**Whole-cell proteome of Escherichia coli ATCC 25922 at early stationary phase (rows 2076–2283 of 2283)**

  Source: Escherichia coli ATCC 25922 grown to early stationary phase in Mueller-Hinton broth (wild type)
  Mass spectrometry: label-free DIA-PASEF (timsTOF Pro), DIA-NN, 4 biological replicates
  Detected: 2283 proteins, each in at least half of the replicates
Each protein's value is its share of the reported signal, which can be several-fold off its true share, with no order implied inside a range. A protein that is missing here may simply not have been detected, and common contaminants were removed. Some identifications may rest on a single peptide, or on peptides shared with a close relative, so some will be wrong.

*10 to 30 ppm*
  aat
  acpT
  araG
  arnC
  aroP
  baeS
  barA
  birA
  ccmC
  chbF
  cobS
  csdE
  cusS
  cvrA
  dam
  dedA
  dinG
  dkgB
  dmsD
  dpiA
  dsbG
  ebgR
  endA
  epmB
  fhuE
  flgK
  fsr
  ftsB
  ghoS
  hemH
  hemW
  higA
  hiuH
  hycD
  idi
  ilvI
  ilvN
  insN1
  leuC
  lpxL
  mdtA
  menE
  mltC
  murB
  nadD
  narI
  nikR
  nrfA
  nudK
  pdeL
  phoA
  phoR
  poxB
  prmC
  pxpB
  ratA
  ratB
  rbsD
  rcnR
  recJ
  rfaH
  rlmD
  rof
  rspB
  rstB
  sdhC
  sdiA
  tabA
  tonB
  truC
  ubiH
  ubiU
  ulaG
  waaG
  xerD
  yafV
  ybhR
  ydbH
  yddE
  ydfI
  yebO
  yegR
  yfcF
  yhaK
  yhfK
  ylaC
  ymgG
  ymjC
  ynfB
  yoaA
  yobD
  yqiB
  yrdB

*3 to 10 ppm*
  acpH
  alkA
  allC
  aroF
  artM
  asnC
  bfr
  bioF
  btuF
  clsC
  cpxP
  cueO
  cusR
  cysW
  decR
  dgcI
  dgcQ
  digH
  dtpA
  fhuD
  fhuF
  fieF
  flgB
  flgF
  fliD
  folK
  ftsW
  glpG
  glrK
  hdeB
  hisP
  hisQ
  holD
  kefG
  macB
  marR
  matP
  mdoB
  metAS
  mliC
  mtlR
  narK
  nhaR
  nikE
  nrdE
  nudB
  nupX
  ogt
  oppC
  osmC
  oxc
  panF
  pgpB
  phoQ
  pncA
  potG
  priB
  proV
  proY
  ptsO
  rutR
  sapB
  sapC
  selU
  tatC
  tatE
  trkH
  trmO
  ttdR
  ulaC
  wecD
  xerC
  yabI
  ybiX
  ycaL
  ycgX
  yciE
  yddB
  ydiK
  ydjL
  yebG
  yecE
  yecN
  yecR
  yegU
  yejG
  ygiS
  yhaV
  yhcC
  yheV
  yhgE
  yhjC
  yhjD
  yiaY
  yibF
  yicI
  yieL
  yjaH
  yobH
  yphC
  yqjC
  yqjG
  yrbL
  zinT

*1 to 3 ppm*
  fliP
  leuD
  lgoR
  mdtE
  mgtA
  narJ
  sufD
  torS
  yneJ
  yraQ

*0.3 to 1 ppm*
  yjjA